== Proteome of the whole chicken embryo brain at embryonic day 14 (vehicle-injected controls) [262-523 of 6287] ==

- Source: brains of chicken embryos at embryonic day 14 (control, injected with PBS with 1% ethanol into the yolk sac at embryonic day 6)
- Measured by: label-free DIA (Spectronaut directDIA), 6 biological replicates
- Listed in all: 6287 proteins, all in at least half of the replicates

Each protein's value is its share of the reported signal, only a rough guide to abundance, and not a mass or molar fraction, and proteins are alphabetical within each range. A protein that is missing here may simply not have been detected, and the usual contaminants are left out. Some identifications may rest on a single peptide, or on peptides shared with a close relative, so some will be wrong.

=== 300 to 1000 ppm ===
Gene	Protein
A0A8V0XI20	Large ribosomal subunit protein mL52
A0A8V0Y1R2	Ribonucloprotein
A0A8V0YFA7	Cytoskeleton associated protein 4
A0A8V1AAU9	Glycine--tRNA ligase
A0A8V1AFT8	Dolichyl-diphosphooligosaccharide--protein glycosyltransferase subunit 1
ACAT1	Acetyl-CoA acetyltransferase 1
ACOT7	Acyl-CoA thioesterase 7
ACTN2	Actinin alpha 2
ACTN4	Actinin, alpha 4
ACTR1A	ARP1 actin-related A, centractin alpha
ACTR2	Actin-related protein 2
ACTR3B	Actin-related protein 3B
ADD1	Adducin 1
AHCY	Adenosylhomocysteinase
AKR1A1	Aldo-keto reductase family 1 member A1
AKR1D1	Aldo-keto reductase family 1 member D1
AKR1E2	Aldo-keto reductase family 1 member E2
ALDOA	fructose-bisphosphate aldolase
ANP32A	Acidic leucine-rich nuclear phosphoprotein 32 family member
AP1B1	AP complex subunit beta
AP2B1	AP complex subunit beta
AP2M1	AP-2 complex subunit mu
AP2S1	AP complex subunit sigma
APOB	Apolipoprotein B
ARHGDIA	Rho GDP dissociation inhibitor alpha
ARHGEF12	Rho guanine nucleotide exchange factor 12
ARL8A	ADP-ribosylation factor-like protein 8A
ARPC2	Arp2/3 complex 34 kDa subunit
ARPC3	Actin-related protein 2/3 complex subunit 3
ARPC4	Actin related protein 2/3 complex subunit 4
ARPC5	Actin-related protein 2/3 complex subunit 5
ATP2A2	Sarcoplasmic/endoplasmic reticulum calcium ATPase 2
ATP5C1	ATP synthase subunit gamma
ATP5D	ATP synthase F1 subunit delta
ATP5E	Uncharacterized protein
ATP5J	ATP synthase-coupling factor 6, mitochondrial
ATP6V0D1	V-type proton ATPase subunit
ATP6V1A	H(+)-transporting two-sector ATPase
BZW2	eIF5-mimic protein 1
C1QBP	Complement component 1 Q subcomponent-binding protein, mitochondrial
CADPS	Calcium-dependent secretion activator 1
CAMK2B	calcium/calmodulin-dependent protein kinase
CANX	Calnexin
CAPZA1	F-actin-capping protein subunit alpha-1
CAPZA2	F-actin-capping protein subunit alpha-2
CASP3	Caspase-3
CCT7	T-complex protein 1 subunit eta
CDC37	Hsp90 co-chaperone Cdc37
CLTB	Clathrin light chain
CMPK	UMP-CMP kinase
COL1A2	Collagen alpha-2(I) chain
COPA	Coatomer subunit alpha
COPB2	Coatomer subunit beta'
CORO1C	Coronin
COTL1	ADF actin binding protein
CRABP1	Cellular retinoic acid-binding protein 1
cRhoB	GTP-binding protein
CRIP2	Cysteine rich protein 2
CTH	Cystathionine gamma-lyase
CTNNB1	Catenin beta 1
CYC	Cytochrome c
CYFIP1	Cytoplasmic FMR1-interacting protein
CYFIP2	Cytoplasmic FMR1-interacting protein
DARS	Aspartate--tRNA ligase, cytoplasmic
DCTN2	Dynactin subunit 2
DDX3X	DEAD-box helicase 3, X-linked
DDX5	Probable ATP-dependent RNA helicase DDX5
DES	Desmin
DNAJA2	DnaJ heat shock protein family (Hsp40) member A2
DNM1L	Dynamin 1 like
DNM3	dynamin GTPase
DPYSL4	Dihydropyrimidinase like 4
DYNC1H1	Dynein cytoplasmic 1 heavy chain 1
DYNC1I2	Dynein cytoplasmic 1 intermediate chain 2
DYNC1LI2	Dynein light intermediate chain
DYNLL2	Dynein light chain
EEF1A2	Elongation factor 1-alpha
EHD3	EH domain containing 3
EIF2S1	Eukaryotic translation initiation factor 2 subunit 1
EIF2S3	protein-synthesizing GTPase
EIF3B	Eukaryotic translation initiation factor 3 subunit B
EIF4A3	Eukaryotic initiation factor 4A-III
EIF4H	Eukaryotic translation initiation factor 4H
EIF5A1	Eukaryotic translation initiation factor 5A-1
ELAVL4	ELAV-like protein
EPB41L1	Erythrocyte membrane protein band 4.1 like 1
EPRS	Glutamyl-prolyl-tRNA synthetase
ERP29	Endoplasmic reticulum resident protein 29
ESD	S-formylglutathione hydrolase
ETFA	Electron transfer flavoprotein subunit alpha
FDPS	Farnesyl pyrophosphate synthase
FKBP1A	peptidylprolyl isomerase
FKBP4	peptidylprolyl isomerase
G3BP1	G3BP stress granule assembly factor 1
Galphai3	G protein alpha subunit
GLUD2	glutamate dehydrogenase
GNA11	G protein subunit alpha 11
GNAI1	G protein subunit alpha i1
GNAQ	G protein subunit alpha q
GOT1	Aspartate aminotransferase, cytoplasmic
GPHN	Gephyrin
GSN	Gelsolin
H2AFY2	Core histone macro-H2A
HADHB	Trifunctional enzyme subunit beta, mitochondrial
HBE1	Hemoglobin subunit epsilon 1
HINT2	Histidine triad nucleotide binding protein 2
HMGB3	High mobility group protein B3
HMGCS1	Hydroxymethylglutaryl-CoA synthase
HNRNPA1	Heteroous nuclear ribonucleoprotein A1
HNRNPC	RRM domain-containing protein
HNRNPD	Heteroous nuclear ribonucleoprotein D
HNRNPDL	Heterogeneous nuclear ribonucleoprotein D-like
HNRNPM	Heteroous nuclear ribonucleoprotein M
HNRNPU	Heterogeneous nuclear ribonucleoprotein U
HPCAL1	Hippocalcin-like protein 1
HSD17B10	Hydroxysteroid 17-beta dehydrogenase 10
HSPA4	Heat shock 70 kDa protein 4
HSPA9	Stress-70 protein, mitochondrial
ILF2	Interleukin enhancer binding factor 2
IPO5	Importin 5
KIF5C	Kinesin-like protein
KLC1	Kinesin light chain
KPNB1	Karyopherin subunit beta 1
KRAS	KRAS proto-onco, GTPase
LMNB1	Lamin B1
LOC100859276	RNA binding motif protein 4B
LOC101749377	Heterogeneous nuclear ribonucleoprotein L
LOC107049545	Cytochrome c oxidase subunit 5B
LOC107050492	Glutathione S-transferase mu 3
LOC107050662	26S proteasome non-ATPase regulatory subunit 8
LOC107050717	Calumenin
LOC107050879	Kinesin family member 5A
LOC107055444	Activated RNA polymerase II transcriptional coactivator p15
LOC112529929	IF rod domain-containing protein
LOC121108888	Cytochrome c oxidase subunit 6B1
LYZ	Lysozyme C
MAP4	Microtubule-associated protein
MAP6	Microtubule-associated protein 6 homolog
MAPK3	Mitogen-activated protein kinase
MIF	Macrophage migration inhibitory factor
MSN	Moesin
MT-CO2	Cytochrome c oxidase subunit 2
MYH10	Myosin, heavy chain 10, non-muscle
MYH9	Myosin, heavy chain 9, non-muscle
MYL4	Myosin, light chain 4, alkali
MYL6	Myosin, light chain 6, alkali, smooth muscle and non-muscle
NAP1L1	Nucleosome assembly protein 1 like 1
NDRG4	NDRG family member 4
NDUFA12	NADH dehydrogenase [ubiquinone] 1 alpha subcomplex subunit 12
NDUFC2	NADH dehydrogenase [ubiquinone] 1 subunit C2
NDUFS1	NADH-ubiquinone oxidoreductase 75 kDa subunit, mitochondrial
NEDD8	Ubiquitin-like protein NEDD8
NFKBIE	NFKB inhibitor epsilon
NHE1	Sodium/hydrogen exchanger
NUDT16L1	Tudor-interacting repair regulator protein
OTUB1	ubiquitinyl hydrolase 1
OXCT1	Succinyl-CoA:3-ketoacid-coenzyme A transferase
P09644	Tubulin alpha-5 chain
P4HB	Protein disulfide-isomerase
PA2G4	Proliferation-associated 2G4
PAFAH1B1	Lissencephaly-1 homolog
PALM	Paralemmin
PARK7	protein deglycase
PDXP	Pyridoxal phosphatase
PGAM1	Phosphoglycerate mutase 1
PGD	6-phosphogluconate dehydrogenase, decarboxylating
PGK2	Phosphoglycerate kinase
PGLS	6-phosphogluconolactonase
PGM2	phosphoglucomutase (alpha-D-glucose-1,6-bisphosphate-dependent)
PGM2L1	Phosphoglucomutase 2 like 1
PHB1	Prohibitin 1
PHB2	Prohibitin-2
PICALM	Phosphatidylinositol binding clathrin assembly protein
PPA1	inorganic diphosphatase
PPIB	Peptidyl-prolyl cis-trans isomerase B
PPP1CA	Serine/threonine-protein phosphatase
PPP3R1	Protein phosphatase 3 regulatory subunit B, alpha
PRDX3	Peroxiredoxin 3
PREP	Prolyl endopeptidase
PSAP	Prosaposin
PSMA1	Proteasome subunit alpha type-1
PSMA4	Proteasome subunit alpha type
PSMA5	Proteasome subunit alpha type
PSMA6	Proteasome subunit alpha type
PSMA7	Proteasome subunit alpha type
PSMB1	Proteasome subunit beta
PSMB2	Proteasome subunit beta
PTMS	Uncharacterized protein
PTPRZ1	Protein tyrosine phosphatase, receptor type Z1
Q03696	Neuronal-glial cell adhesion molecule
Q08392	Glutathione S-transferase
RAB1B	RAB1B, member RAS onco family
RAB2A	Ras-related protein Rab-2A
RAB3B	Ras-related protein Rab-3
RAP1B	Ras-related protein Rap-1b
RBBP4	Histone-binding protein RBBP4
rbf	ATP synthase subunit e, mitochondrial
RHOA	Ras homolog family member A
RPL13	Large ribosomal subunit protein eL13
RPL14	Large ribosomal subunit protein eL14
RPL15	Ribosomal protein L15
RPL22	Large ribosomal subunit protein eL22
RPL23	Large ribosomal subunit protein uL14
RPL23A	Ribosomal protein L23a
RPL27	Large ribosomal subunit protein eL27
RPL30	Large ribosomal subunit protein eL30
RPL31	Large ribosomal subunit protein eL31
RPL36	Large ribosomal subunit protein eL36
RPL38	Large ribosomal subunit protein eL38
RPL8	Large ribosomal subunit protein uL2
RPS13	Small ribosomal subunit protein uS15
RPS20	Small ribosomal subunit protein uS10
RPS21	Ribosomal protein S21
RPS26	40S ribosomal protein S26
RPS27L	40S ribosomal protein S27
RPS28	Small ribosomal subunit protein eS28
RPS3A	Small ribosomal subunit protein eS1
RPS4	Small ribosomal subunit protein eS4
RPS6	Small ribosomal subunit protein eS6
RPS7	40S ribosomal protein S7
RPS8	40S ribosomal protein S8
SCAMP1	Secretory carrier-associated membrane protein
SCAMP5	Secretory carrier-associated membrane protein
SCCPDH	Saccharopine dehydrogenase (putative)
SCRN1	Secernin 1
SEPTIN3	Septin 3
SEPTIN5	Septin
SEPTIN7	Septin-7
SERBP1	SERPINE1 mRNA binding protein 1
SF3A3	Splicing factor 3a subunit 3
SFPQ	Splicing factor proline and glutamine rich
SGTA	Small glutamine rich tetratricopeptide repeat containing alpha
SH3BGRL	SH3 domain binding glutamate rich protein like
SLC1A3	Amino acid transporter
SLK	non-specific serine/threonine protein kinase
SNCA	Alpha-synuclein
SNRPD2	Small nuclear ribonucleoprotein Sm D2
SOD1	Superoxide dismutase 1, soluble
SRSF2	Serine/arginine-rich splicing factor 2
SRSF6	Serine and arginine rich splicing factor 6
STMN2	Stathmin-2
SUMO2	Small ubiquitin-related modifier 2
SYN3	Synapsin III
SYT1	Synaptotagmin-1
TAF15	TATA-box binding protein associated factor 15
TAGLN2	Transgelin
TF	Ovotransferrin
THY1	Thy-1 cell surface antigen
TKTL1	Transketolase
TNC	Tenascin
TPM3	Tropomyosin 3
TSTD1	CXADR Ig-like cell adhesion molecule
TUFM	Elongation factor Tu, mitochondrial
TXNDC12	Thioredoxin domain-containing protein 12
UBE2K	E2 ubiquitin-conjugating enzyme
UQCRB	Cytochrome b-c1 complex subunit 7
UQCRC1	Ubiquinol-cytochrome c reductase core protein 1
UQCRC2	Ubiquinol-cytochrome c reductase core protein 2
USP5	Ubiquitin carboxyl-terminal hydrolase
VAMP3	Vesicle-associated membrane protein 3
VAPB	VAMP associated protein B and C
YBX3	Y-box binding protein 3